**Phosphocarrier protein HPr (SAOUHSC_01028) in Staphylococcus aureus**

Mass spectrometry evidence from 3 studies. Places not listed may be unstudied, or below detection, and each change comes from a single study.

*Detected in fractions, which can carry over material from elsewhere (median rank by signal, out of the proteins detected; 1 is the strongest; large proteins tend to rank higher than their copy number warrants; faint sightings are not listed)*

  cultured cells, culture medium; no. 140 of 800 (1 study)

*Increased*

  stp deletion vs wild type, in Staphylococcus aureus cultures exposed to acidic DMEM: 1.9× (n=4)

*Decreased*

  A549 cell infection environment vs TSB medium, in ciprofloxacin-resistant Staphylococcus aureus (strain NCTC 8325 background): 2.2× (n=3)

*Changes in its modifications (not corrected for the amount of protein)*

  S46 phosphorylation (Q2FZH6): acidic pH 5.5 vs pH 7.4, wild type, in Staphylococcus aureus NCTC 8325 cells: 3.4× higher (n=4)